# Rattus norvegicus Timm8a1 translocase of inner mitochondrial membrane 8 homolog A1 (yeast) [ENSRNOP00000015043]

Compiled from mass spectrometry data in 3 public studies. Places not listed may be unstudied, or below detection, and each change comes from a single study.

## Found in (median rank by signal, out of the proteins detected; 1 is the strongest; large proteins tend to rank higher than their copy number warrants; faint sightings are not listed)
- left ventricle: no. 620 of 5400 (1 study)
- right ventricle: no. 630 of 5300 (1 study)
- left atrium: no. 1000 of 5600 (1 study)
- right atrium: no. 1000 of 5700 (1 study)
- Sertoli cells: no. 1200 of 4400 (1 study)
- spermatocytes: no. 2100 of 4300 (1 study)

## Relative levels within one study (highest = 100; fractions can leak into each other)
- right ventricle 100, left ventricle 89, right atrium 43, left atrium 43

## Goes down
- neonatal rat ventricular myocytes in culture | Tbx18 transduction vs GFP transduction | 2.1× (n=5)

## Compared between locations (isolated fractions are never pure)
- heart tissue of rats | left atrium vs left ventricle | 2.1× lower (n=3)
- heart tissue of rats | right atrium vs right ventricle | 2.3× lower (n=3)